# Porphobilinogen

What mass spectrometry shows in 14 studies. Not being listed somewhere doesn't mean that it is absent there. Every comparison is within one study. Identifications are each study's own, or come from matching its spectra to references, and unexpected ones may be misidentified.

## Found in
feces (Homo sapiens) [2 studies]
blood serum (Homo sapiens) [2 studies]
urine (Homo sapiens) [2 studies]
liver (Mus musculus) [2 studies]
feces (microbial community with Homo sapiens) [2 studies]
blood plasma (Macaca mulatta) [1 study]
kidney (Mus musculus) [1 study]
small intestine (Mus musculus) [1 study]
feces (Mus musculus) [1 study]
urine (Rattus norvegicus) [1 study]
cerebral cortex (Rattus norvegicus) [1 study]

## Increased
brain cortex of rats; post-stroke depression model vs sham operation: 2-fold (n=6)
stool of healthy adult volunteers; vegan diet vs omnivore diet: 2.3-fold (n=8)
liver of adult male and female C57BL/6J mice; high-fat diet with 1.5% BHA vs high-fat diet alone: 11-fold (n=14)

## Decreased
serum of adult humans with gallstone disease vs serum of adult humans; gallstone disease with Liver-Gallbladder Damp-Heat syndrome vs healthy: 1.5-fold (n=28)
feces of adult C57BL/6 mice; specific-pathogen-free microbiota vs germ-free: 22-fold (n=6)

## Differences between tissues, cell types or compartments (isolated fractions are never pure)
Mus musculus; liver vs kidney: quantified only in liver (n=3)